== nprt-1, Nicotinate phosphoribosyltransferase, Caenorhabditis elegans ==

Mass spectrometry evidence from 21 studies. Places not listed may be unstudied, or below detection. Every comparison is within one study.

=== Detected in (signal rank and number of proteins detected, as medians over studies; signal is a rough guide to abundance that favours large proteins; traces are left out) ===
* embryo | #810 of 1900 (1 study)
* young adult | #1800 of 5200 (2 studies, 1500 to 2000)
* whole animal | #1900 of 4700 (4 studies, 300 to 2200)
* whole organism | #2000 of 4500 (5 studies, 1500 to 3000)
* larva | #2000 of 3300 (1 study)
* L4 larva | #2800 of 6000 (1 study)
* dauer larva | #2100 of 3100 (1 study)
* whole body | #2700 of 5100 (7 studies, 820 to 3500)

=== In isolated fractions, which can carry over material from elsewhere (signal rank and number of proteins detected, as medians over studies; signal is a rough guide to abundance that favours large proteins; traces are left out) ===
* whole animal, insoluble fraction | #1200 of 3900 (1 study)

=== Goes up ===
* day 15 vs day 1 of adulthood, wild type — whole adult C. elegans worms — 1.8x (n=4)
* adult day 12 vs adult day 2, both control RNAi — whole adult Caenorhabditis elegans worms fed E. coli HT115 — 1.6x (n=5)

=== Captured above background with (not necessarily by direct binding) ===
* UFD-3 TurboID pull-down vs no TurboID control — streptavidin pull-downs from Caenorhabditis elegans worms — 4x (n=3)